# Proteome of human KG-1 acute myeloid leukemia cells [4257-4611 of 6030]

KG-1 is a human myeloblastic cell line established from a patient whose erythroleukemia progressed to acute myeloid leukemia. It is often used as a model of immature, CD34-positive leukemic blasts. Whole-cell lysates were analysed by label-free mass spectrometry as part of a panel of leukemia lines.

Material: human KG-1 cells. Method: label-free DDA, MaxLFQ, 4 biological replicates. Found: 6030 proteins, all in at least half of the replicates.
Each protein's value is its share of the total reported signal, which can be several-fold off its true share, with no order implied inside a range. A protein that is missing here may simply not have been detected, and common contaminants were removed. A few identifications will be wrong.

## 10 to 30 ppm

| Gene | Description |
| --- | --- |
| ABCC4 | ATP-binding cassette sub-family C member 4 |
| ABHD17B | Alpha/beta hydrolase domain-containing protein 17B |
| ACAD8 | Isobutyryl-CoA dehydrogenase, mitochondrial |
| ACOT11 | Acyl-coenzyme A thioesterase 11 |
| ADAM17 | Disintegrin and metalloproteinase domain-containing protein 17 |
| AGAP3 | Arf-GAP with GTPase, ANK repeat and PH domain-containing protein 3 |
| AGPAT5 | 1-acyl-sn-glycerol-3-phosphate acyltransferase epsilon |
| AKAP11 | A-kinase anchor protein 11 |
| AKT2 | RAC-beta serine/threonine-protein kinase |
| ALG6 | Dolichyl pyrophosphate Man9GlcNAc2 alpha-1,3-glucosyltransferase |
| ALG8 | Dolichyl pyrophosphate Glc1Man9GlcNAc2 alpha-1,3-glucosyltransferase |
| ALKBH2 | DNA oxidative demethylase ALKBH2 |
| ALKBH5 | RNA demethylase ALKBH5 |
| ANAPC4 | Anaphase-promoting complex subunit 4 |
| ANKMY2 | Ankyrin repeat and MYND domain-containing protein 2 |
| ANKRD13A | Ankyrin repeat domain-containing protein 13A |
| ANKRD35 | Ankyrin repeat domain-containing protein 35 |
| APAF1 | Apoptotic protease-activating factor 1 |
| ARHGAP22 | Rho GTPase-activating protein 22 |
| ARL2 | ADP-ribosylation factor-like protein 2 |
| ASCC1 | Activating signal cointegrator 1 complex subunit 1 |
| ASDURF | ASNSD1 upstream open reading frame protein |
| ATXN7L3B | Ataxin-7-like protein 3B |
| BARD1 | BRCA1-associated RING domain protein 1 |
| BAZ2A | Bromodomain adjacent to zinc finger domain protein 2A |
| BCKDK | Branched-chain alpha-ketoacid dehydrogenase kinase |
| BET1 | BET1 homolog |
| BLOC1S3 | Biogenesis of lysosome-related organelles complex 1 subunit 3 |
| BMP2K | BMP-2-inducible protein kinase |
| BOLA3 | BolA-like protein 3 |
| BORCS7 | BLOC-1-related complex subunit 7 |
| BRD1 | Bromodomain-containing protein 1 |
| BRF1 | Transcription factor IIIB 90 kDa subunit |
| C15orf40 | UPF0235 protein C15orf40 |
| C1orf174 | UPF0688 protein C1orf174 |
| C6orf120 | UPF0669 protein C6orf120 |
| CASC3 | Protein CASC3 |
| CASP7 | Caspase-7 |
| CAST | Calpastatin |
| CAVIN2 | Caveolae-associated protein 2 |
| CBLL1 | E3 ubiquitin-protein ligase Hakai |
| CCNB2 | G2/mitotic-specific cyclin-B2 |
| CCNH | Cyclin-H |
| CCNY | Cyclin-Y |
| CD38 | ADP-ribosyl cyclase/cyclic ADP-ribose hydrolase 1 |
| CD58 | Lymphocyte function-associated antigen 3 |
| CDC20 | Cell division cycle protein 20 homolog |
| CDC34 | Ubiquitin-conjugating enzyme E2 R1 |
| CDC45 | Cell division control protein 45 homolog |
| CDCA7L | Cell division cycle-associated 7-like protein |
| CDK8 | Cyclin-dependent kinase 8 |
| CDKN2A/CDKN2B | Cyclin-dependent kinase inhibitor 2A |
| CEP55 | Centrosomal protein of 55 kDa |
| CETN3 | Centrin-3 |
| CHCHD5 | Coiled-coil-helix-coiled-coil-helix domain-containing protein 5 |
| CHCHD7 | Coiled-coil-helix-coiled-coil-helix domain-containing protein 7 |
| CHMP3 | Charged multivesicular body protein 3 |
| CIAO3 | Cytosolic iron-sulfur assembly component 3 |
| CIB1 | Calcium and integrin-binding protein 1 |
| CIT | Citron Rho-interacting kinase |
| CLCN7 | H(+)/Cl(-) exchange transporter 7 |
| COG3 | Conserved oligomeric Golgi complex subunit 3 |
| COPS7A | COP9 signalosome complex subunit 7a |
| COX15 | Heme A synthase COX15 |
| CPNE3 | Copine-3 |
| CREB1/CREM | Cyclic AMP-responsive element-binding protein 1 |
| CYP20A1 | Cytochrome P450 20A1 |
| CYTH1 | Cytohesin-1 |
| DCP2 | m7GpppN-mRNA hydrolase |
| DCTD | Deoxycytidylate deaminase |
| DDX19B | ATP-dependent RNA helicase DDX19B |
| DENND4A | C-myc promoter-binding protein |
| DENND4C | DENN domain-containing protein 4C |
| DGCR8 | Microprocessor complex subunit DGCR8 |
| DHTKD1 | 2-oxoadipate dehydrogenase complex component E1 |
| DHX35 | Probable ATP-dependent RNA helicase DHX35 |
| DHX57 | Putative ATP-dependent RNA helicase DHX57 |
| DIAPH2 | Protein diaphanous homolog 2 |
| DIPK2A | Divergent protein kinase domain 2A |
| DIS3L | DIS3-like exonuclease 1 |
| DNAJC1 | DnaJ homolog subfamily C member 1 |
| DNMT3B | DNA (cytosine-5)-methyltransferase 3B |
| DTL | Denticleless protein homolog |
| DTNBP1 | Dysbindin |
| DUS1L | tRNA-dihydrouridine(16/17) synthase [NAD(P)(+)]-like |
| EARS2 | Nondiscriminating glutamyl-tRNA synthetase EARS2, mitochondrial |
| ELP4 | Elongator complex protein 4 |
| ELP5 | Elongator complex protein 5 |
| ELP6 | Elongator complex protein 6 |
| EMP3 | Epithelial membrane protein 3 |
| EP300 | Histone acetyltransferase p300 |
| ERCC4 | DNA repair endonuclease XPF |
| ERI3 | ERI1 exoribonuclease 3 |
| ERLEC1 | Endoplasmic reticulum lectin 1 |
| EZH2 | Histone-lysine N-methyltransferase EZH2 |
| F11R | Junctional adhesion molecule A |
| F5GX68 |  |
| FAM20B | Glycosaminoglycan xylosylkinase |
| FAM32A | Protein FAM32A |
| FASTKD1 | FAST kinase domain-containing protein 1, mitochondrial |
| FBXL6 | F-box/LRR-repeat protein 6 |
| FBXO7 | F-box only protein 7 |
| FCF1 | rRNA-processing protein FCF1 homolog |
| FIBP | Acidic fibroblast growth factor intracellular-binding protein |
| FLVCR1 | Choline/ethanolamine transporter FLVCR1 |
| FNBP4 | Formin-binding protein 4 |
| FOXK2 | Forkhead box protein K2 |
| FSAF1 | 40S small subunit processome assembly factor 1 |
| FTSJ1 | tRNA (cytidine(32)/guanosine(34)-2'-O)-methyltransferase |
| FXYD5 | FXYD domain-containing ion transport regulator 5 |
| GET4 | Golgi to ER traffic protein 4 homolog |
| GINS1 | DNA replication complex GINS protein PSF1 |
| GINS2 | DNA replication complex GINS protein PSF2 |
| GK/GK3 | Glycerol kinase |
| GMFB | Glia maturation factor beta |
| GNB1L | Guanine nucleotide-binding protein subunit beta-like protein 1 |
| GON7 | EKC/KEOPS complex subunit GON7 |
| GPATCH11 | G patch domain-containing protein 11 |
| GTF2H1 | General transcription factor IIH subunit 1 |
| GTF2H3 | General transcription factor IIH subunit 3 |
| H7C417 | CRAL-TRIO domain-containing protein |
| HAUS4 | HAUS augmin-like complex subunit 4 |
| HDAC3 | Histone deacetylase 3 |
| HDAC7 | Histone deacetylase 7 |
| HIGD1A | HIG1 domain family member 1A, mitochondrial |
| HMGCR | 3-hydroxy-3-methylglutaryl-coenzyme A reductase |
| HPS3 | BLOC-2 complex member HPS3 |
| HSD17B7 | 3-keto-steroid reductase/17-beta-hydroxysteroid dehydrogenase 7 |
| HSP90AB4P | Putative heat shock protein HSP 90-beta 4 |
| IFIT1 | Antiviral innate immune response effector IFIT1 |
| IGFBP7 | Insulin-like growth factor-binding protein 7 |
| IL17RA | Interleukin-17 receptor A |
| IL1RAP | Interleukin-1 receptor accessory protein |
| IL32 | Interleukin-32 |
| INO80 | Chromatin-remodeling ATPase INO80 |
| INTS10 | Integrator complex subunit 10 |
| INTS11 | Integrator complex subunit 11 |
| INTS8 | Integrator complex subunit 8 |
| IRAK3 | Interleukin-1 receptor-associated kinase 3 |
| ISCA2 | Iron-sulfur cluster assembly 2 homolog, mitochondrial |
| ITPR3 | Inositol 1,4,5-trisphosphate-gated calcium channel ITPR3 |
| KAT6A | Histone acetyltransferase KAT6A |
| KLC2 | Kinesin light chain 2 |
| KLHDC4 | Kelch domain-containing protein 4 |
| KNL1 | Outer kinetochore KNL1 complex subunit KNL1 |
| LAMC1 | Laminin subunit gamma-1 |
| LMAN2L | VIP36-like protein |
| MAF1 | Repressor of RNA polymerase III transcription MAF1 homolog |
| MAN1B1 | Endoplasmic reticulum mannosyl-oligosaccharide 1,2-alpha-mannosidase |
| MAP2K4 | Dual specificity mitogen-activated protein kinase kinase 4 |
| MAP3K3 | Mitogen-activated protein kinase kinase kinase 3 |
| MEAF6 | Chromatin modification-related protein MEAF6 |
| MED14 | Mediator of RNA polymerase II transcription subunit 14 |
| MED17 | Mediator of RNA polymerase II transcription subunit 17 |
| MED20 | Mediator of RNA polymerase II transcription subunit 20 |
| MED29 | Mediator of RNA polymerase II transcription subunit 29 |
| MEF2D | Myocyte-specific enhancer factor 2D |
| MEX3B | RNA-binding protein MEX3B |
| MGAT1 | Alpha-1,3-mannosyl-glycoprotein 2-beta-N-acetylglucosaminyltransferase |
| Mgu | Uroporphyrinogen-III synthase |
| MIEN1 | Migration and invasion enhancer 1 |
| MIOS | GATOR2 complex protein MIOS |
| MIS12 | Protein MIS12 homolog |
| MLST8 | Target of rapamycin complex subunit LST8 |
| MLYCD | Malonyl-CoA decarboxylase, mitochondrial |
| MMGT1 | ER membrane protein complex subunit 5 |
| MRGBP | MRG/MORF4L-binding protein |
| MRPL21 | Large ribosomal subunit protein bL21m |
| MRPL32 | Large ribosomal subunit protein bL32m |
| MT-ATP8 | ATP synthase F(0) complex subunit 8 |
| MTG1 | Mitochondrial ribosome-associated GTPase 1 |
| MTIF2 | Translation initiation factor IF-2, mitochondrial |
| MYB | Transcriptional activator Myb |
| MYLK | Myosin light chain kinase, smooth muscle |
| MYOF | Myoferlin |
| NAA20 | N-alpha-acetyltransferase 20 |
| NAA35 | N-alpha-acetyltransferase 35, NatC auxiliary subunit |
| NACC1 | Nucleus accumbens-associated protein 1 |
| NCEH1 | Neutral cholesterol ester hydrolase 1 |
| NCKIPSD | NCK-interacting protein with SH3 domain |
| NEK6 | Serine/threonine-protein kinase Nek6 |
| NEPRO | Nucleolus and neural progenitor protein |
| NFATC2IP | NFATC2-interacting protein |
| NFYC | Nuclear transcription factor Y subunit gamma |
| NISCH | Nischarin |
| NLRP2 | NACHT, LRR and PYD domains-containing protein 2 |
| NME7 | Nucleoside diphosphate kinase homolog 7 |
| NMNAT1 | Nicotinamide/nicotinic acid mononucleotide adenylyltransferase 1 |
| NR2C2AP | Nuclear receptor 2C2-associated protein |
| NRROS | Transforming growth factor beta activator LRRC33 |
| NSD2 | Histone-lysine N-methyltransferase NSD2 |
| NSMCE1 | Non-structural maintenance of chromosomes element 1 homolog |
| NSMCE4A | Non-structural maintenance of chromosomes element 4 homolog A |
| NSRP1 | Nuclear speckle splicing regulatory protein 1 |
| NSUN6 | tRNA (cytosine(72)-C(5))-methyltransferase NSUN6 |
| NUDT9 | ADP-ribose pyrophosphatase, mitochondrial |
| NUFIP1 | FMR1-interacting protein NUFIP1 |
| NUP42 | Nucleoporin NUP42 |
| ODF2 | Outer dense fiber protein 2 |
| OTUD4 | OTU domain-containing protein 4 |
| OVCA2 | Esterase OVCA2 |
| PARD3 | Partitioning defective 3 homolog |
| PARP9 | Protein mono-ADP-ribosyltransferase PARP9 |
| PCDH10 | Protocadherin-10 |
| PCIF1 | mRNA (2'-O-methyladenosine-N(6)-)-methyltransferase |
| PDPK1/PDPK2P | 3-phosphoinositide-dependent protein kinase 1 |
| PEX16 | Peroxisomal membrane protein PEX16 |
| PGGT1B | Geranylgeranyl transferase type-1 subunit beta |
| PIEZO1 | Piezo-type mechanosensitive ion channel component 1 |
| PINX1 | PIN2/TERF1-interacting telomerase inhibitor 1 |
| PLD3 | 5'-3' exonuclease PLD3 |
| POGK | Pogo transposable element with KRAB domain |
| POLG2 | DNA polymerase subunit gamma-2 |
| POLR2M | DNA-directed RNA polymerase II subunit GRINL1A, isoforms 4/5 |
| POLR3D | DNA-directed RNA polymerase III subunit RPC4 |
| POM121C | Nuclear envelope pore membrane protein POM 121C |
| POP4 | Ribonuclease P protein subunit p29 |
| PPOX | Protoporphyrinogen oxidase |
| PPP1R11 | E3 ubiquitin-protein ligase PPP1R11 |
| PREPL | Prolyl endopeptidase-like |
| PRXL2B | Prostamide/prostaglandin F synthase |
| PTGR2 | Prostaglandin reductase 2 |
| PXMP2 | Peroxisomal membrane protein 2 |
| QSOX1 | Sulfhydryl oxidase 1 |
| RAB33A | Ras-related protein Rab-33A |
| RABGEF1 | Rab5 GDP/GTP exchange factor |
| RAD54B | DNA repair and recombination protein RAD54B |
| RALGAPB | Ral GTPase-activating protein subunit beta |
| RAP2C | Ras-related protein Rap-2c |
| RASA2 | Ras GTPase-activating protein 2 |
| RBM15B | Putative RNA-binding protein 15B |
| RECQL4 | ATP-dependent DNA helicase Q4 |
| RFX1 | MHC class II regulatory factor RFX1 |
| RGPD3 | RanBP2-like and GRIP domain-containing protein 3 |
| RINT1 | RAD50-interacting protein 1 |
| RNF138 | E3 ubiquitin-protein ligase RNF138 |
| RRM2B | Ribonucleoside-diphosphate reductase subunit M2 B |
| RRP36 | Ribosomal RNA processing protein 36 homolog |
| RSBN1 | Lysine-specific demethylase 9 |
| RSRC1 | Serine/Arginine-related protein 53 |
| SCRN2 | Secernin-2 |
| SCRN3 | Secernin-3 |
| SENP3 | Sentrin-specific protease 3 |
| SEPTIN8 | Septin-8 |
| SETDB1 | Histone-lysine N-methyltransferase SETDB1 |
| SGF29 | SAGA-associated factor 29 |
| SHPRH | E3 ubiquitin-protein ligase SHPRH |
| SHQ1 | Protein SHQ1 homolog |
| SLC25A15 | Mitochondrial ornithine transporter 1 |
| SLC30A1 | Proton-coupled zinc antiporter SLC30A1 |
| SLC33A1 | Acetyl-coenzyme A transporter 1 |
| SLC39A14 | Metal cation symporter ZIP14 |
| SLC39A3 | Zinc transporter ZIP3 |
| SLC4A2 | Anion exchange protein 2 |
| SLMAP | Sarcolemmal membrane-associated protein |
| SMARCAD1 | SWI/SNF-related matrix-associated actin-dependent regulator of chromatin subfamily A containing DEAD/H box 1 |
| SMYD2 | N-lysine methyltransferase SMYD2 |
| SNIP1 | Smad nuclear-interacting protein 1 |
| SNX18 | Sorting nexin-18 |
| SNX20 | Sorting nexin-20 |
| SP1 | Transcription factor Sp1 |
| SPDL1 | Protein Spindly |
| SPECC1L | Cytospin-A |
| SRFBP1 | Serum response factor-binding protein 1 |
| STARD7 | StAR-related lipid transfer protein 7, mitochondrial |
| STAT2 | Signal transducer and activator of transcription 2 |
| STK17B | Serine/threonine-protein kinase 17B |
| STK3 | Serine/threonine-protein kinase 3 |
| STON1 | Stonin-1 |
| STRIP1 | Striatin-interacting protein 1 |
| SVIP | Small VCP/p97-interacting protein |
| TAF1 | Transcription initiation factor TFIID subunit 1 |
| TAF9 | Transcription initiation factor TFIID subunit 9 |
| TBC1D10B | TBC1 domain family member 10B |
| TBK1 | Serine/threonine-protein kinase TBK1 |
| TCF12 | Transcription factor 12 |
| TFDP1 | Transcription factor Dp-1 |
| THADA | tRNA (32-2'-O)-methyltransferase regulator THADA |
| THEM4 | Acyl-coenzyme A thioesterase THEM4 |
| TMEM11 | Transmembrane protein 11, mitochondrial |
| TMEM14C | Transmembrane protein 14C |
| TMEM165 | Putative divalent cation/proton antiporter TMEM165 |
| TMEM192 | Transmembrane protein 192 |
| TMEM201 | Transmembrane protein 201 |
| TMEM41B | Transmembrane protein 41B |
| TMEM68 | DGAT1/2-independent enzyme synthesizing storage lipids |
| TMX4 | Thioredoxin-related transmembrane protein 4 |
| TNFAIP2 | Tumor necrosis factor alpha-induced protein 2 |
| TNFRSF18 | Tumor necrosis factor receptor superfamily member 18 |
| TOLLIP | Toll-interacting protein |
| TRANK1 | TPR and ankyrin repeat-containing protein 1 |
| TRIM5 | Tripartite motif-containing protein 5 |
| TRIT1 | tRNA dimethylallyltransferase |
| TRMT61B | tRNA (adenine(58)-N(1))-methyltransferase, mitochondrial |
| TRUB1 | Pseudouridylate synthase TRUB1 |
| TSC2 | Tuberin |
| TSEN2 | tRNA-splicing endonuclease subunit Sen2 |
| TTC5 | Tetratricopeptide repeat protein 5 |
| TUBGCP4 | Gamma-tubulin complex component 4 |
| TUT7 | Terminal uridylyltransferase 7 |
| TXNL4A | Thioredoxin-like protein 4A |
| TYW3 | tRNA wybutosine-synthesizing protein 3 homolog |
| UIMC1 | BRCA1-A complex subunit RAP80 |
| UQCC4 | Ubiquinol-cytochrome c reductase complex assembly factor 4 |
| USF1 | Upstream stimulatory factor 1 |
| USP13 | Ubiquitin carboxyl-terminal hydrolase 13 |
| USP28 | Ubiquitin carboxyl-terminal hydrolase 28 |
| UXT | Protein UXT |
| VMA22 | Vacuolar ATPase assembly protein VMA22 |
| VMP1 | Vacuole membrane protein 1 |
| VPS39 | Vam6/Vps39-like protein |
| VPS72 | Vacuolar protein sorting-associated protein 72 homolog |
| VRK2 | Serine/threonine-protein kinase VRK2 |
| VTI1B | Vesicle transport through interaction with t-SNAREs homolog 1B |
| WDR6 | tRNA (34-2'-O)-methyltransferase regulator WDR6 |
| WDR62 | WD repeat-containing protein 62 |
| WDSUB1 | WD repeat, SAM and U-box domain-containing protein 1 |
| XPNPEP3 | Xaa-Pro aminopeptidase 3 |
| XXYLT1 | Xyloside xylosyltransferase 1 |
| YOD1 | Ubiquitin thioesterase OTU1 |
| YRDC | Threonylcarbamoyl-AMP synthase |
| ZBTB7A | Zinc finger and BTB domain-containing protein 7A |
| ZC3H7B | Zinc finger CCCH domain-containing protein 7B |
| ZC3H8 | Zinc finger CCCH domain-containing protein 8 |
| ZNF24 | Zinc finger protein 24 |
| ZNF330 | Zinc finger protein 330 |
| ZNF787 | Zinc finger protein 787 |
| ZNF830 | Zinc finger protein 830 |
| ZNHIT2 | Zinc finger HIT domain-containing protein 2 |
| ZZEF1 | Zinc finger ZZ-type and EF-hand domain-containing protein 1 |

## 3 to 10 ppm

| Gene | Name |
| --- | --- |
| AIF1 | Allograft inflammatory factor 1 |
| ARRDC1 | Arrestin domain-containing protein 1 |
| ATP6AP1 | V-type proton ATPase subunit S1 |
| CIAO2A | Cytosolic iron-sulfur assembly component 2A |
| CMAS | N-acylneuraminate cytidylyltransferase |
| EFR3A | Protein EFR3 homolog A |
| EMILIN2 | EMILIN-2 |
| EYA3 | Protein phosphatase EYA3 |
| FAM169A | Soluble lamin-associated protein of 75 kDa |
| INTS12 | Integrator complex subunit 12 |
| LACTB | Serine beta-lactamase-like protein LACTB, mitochondrial |
| LGALS8 | Galectin-8 |
| MBD1 | Methyl-CpG-binding domain protein 1 |
| MED24 | Mediator of RNA polymerase II transcription subunit 24 |
| NDUFAF6 | NADH dehydrogenase (ubiquinone) complex I, assembly factor 6 |
| PHAX | Phosphorylated adapter RNA export protein |
| RAMAC | RNA guanine-N7 methyltransferase activating subunit |
| RGS19 | Regulator of G-protein signaling 19 |
| RIOK2 | Serine/threonine-protein kinase RIO2 |
| SPNS1 | Protein spinster homolog 1 |
| STK38L | Serine/threonine-protein kinase 38-like |
| STX6 | Syntaxin-6 |
| TRAF6 | TNF receptor-associated factor 6 |
| TRAPPC9 | Trafficking protein particle complex subunit 9 |
| WDR89 | WD repeat-containing protein 89 |